# rpsS Small ribosomal subunit protein uS19, Pseudomonas aeruginosa [Q9HWD9]

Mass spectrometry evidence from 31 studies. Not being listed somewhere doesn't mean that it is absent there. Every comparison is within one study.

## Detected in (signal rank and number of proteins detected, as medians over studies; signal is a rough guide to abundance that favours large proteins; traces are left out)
* intracellular in epithelial cells (Pseudomonas aeruginosa with Homo sapiens)	rank 61 of 4200 (1 study)
* cultured cells (Pseudomonas aeruginosa with Pseudomonas phage phiKZ)	rank 80 of 3000 (2 studies, 62 to 97)
* cultured cells (Pseudomonas aeruginosa with Pseudomonas phage WCHPA-P1)	rank 140 of 3400 (1 study)
* cultured cells	rank 150 of 2500 (22 studies, middle half 71 to 310)
* pellicle biofilm	rank 990 of 1800 (1 study)

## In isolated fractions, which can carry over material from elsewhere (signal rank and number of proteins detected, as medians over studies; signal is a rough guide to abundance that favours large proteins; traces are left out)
* cultured cells, extracellular vesicles	rank 26 of 1800 (1 study)
* cultured cells, soluble fraction	rank 46 of 2200 (1 study)
* cultured cells, membranes	rank 82 of 2000 (2 studies, 43 to 120)
* cultured cells, polyphosphate granule-enriched pellet	rank 140 of 720 (1 study)
* cultured cells, cell surface	rank 240 of 930 (1 study)

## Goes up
* Pseudomonas aeruginosa cultured in LB medium to early stationary phase | oxaborole-resistant mutant 5 vs wild type | 2-fold (n=4)
* Pseudomonas aeruginosa cultured in LB medium to early stationary phase | oxaborole-resistant mutant 7 vs wild type | 2.1-fold (n=4)
* Pseudomonas aeruginosa cultured in LB medium to early stationary phase | oxaborole-resistant mutant 10 vs wild type | 2.8-fold (n=4)
* Pseudomonas aeruginosa cultured in LB medium to early stationary phase | oxaborole-resistant mutant 11 vs wild type | 2.5-fold (n=4)
* Pseudomonas aeruginosa UCBPP-PA14 cells in MOPS minimal medium | nutrient-replete growth vs 48 h nitrogen starvation | 4.1-fold (n=4)
* Pseudomonas aeruginosa PA14 liquid cultures | 3 h vs 1 h of growth | 1.6-fold (n=4)

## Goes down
* Pseudomonas aeruginosa PA14 liquid cultures | 10 h vs 1 h of growth | 1.9-fold (n=4)

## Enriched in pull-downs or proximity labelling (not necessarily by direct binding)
* pull-downs from Pseudomonas aeruginosa PAO1 lysate with immobilized DXPS-ABP 1 adducts | DXPS-ABP 1 adduct pull-down vs biotin control | 2.2-fold (n=3, technical repeats)